Effect of PLX4720 on nucleotide and redox metabolites in human SKMEL5-SC10 melanoma cells

SC10 is a single-cell-derived subclone of the BRAF-mutated human melanoma line SKMEL5, and it responds relatively poorly to BRAF inhibitors. These cells were treated for 24 h with 8 µM PLX4720, a selective inhibitor of mutant BRAF closely related to vemurafenib, and compared with DMSO-treated cells. A targeted panel of nucleotides, redox cofactors, glutathione and amino acids was measured by HILIC LC-MS.

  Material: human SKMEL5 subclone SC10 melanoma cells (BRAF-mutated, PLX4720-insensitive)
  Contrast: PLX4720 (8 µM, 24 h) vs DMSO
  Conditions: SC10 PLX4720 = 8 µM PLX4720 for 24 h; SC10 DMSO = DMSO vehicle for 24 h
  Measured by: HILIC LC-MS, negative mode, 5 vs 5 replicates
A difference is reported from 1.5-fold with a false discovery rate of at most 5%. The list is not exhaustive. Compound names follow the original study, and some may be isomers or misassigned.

Of 16 compounds compared, 4 were higher and 5 lower in “SC10 PLX4720” than in “SC10 DMSO”.

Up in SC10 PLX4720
metabolite,fold change
UMP,3.3x
Cysteine,2.9x
AMP,2.1x
GMP,1.7x

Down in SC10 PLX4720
molecule,fold change
GTP,3.1x
UTP,2.9x
UDP,2.6x
GDP,2.2x
ATP,1.8x

The changes follow a phosphorylation pattern. The triphosphates and diphosphates GTP, UTP, UDP, GDP and ATP are lower, while the monophosphates UMP, AMP and GMP are higher, which points to a reduced energy charge or reduced nucleotide phosphorylation after BRAF inhibition. Glutathione does not appear among the changes in this drug-insensitive subclone.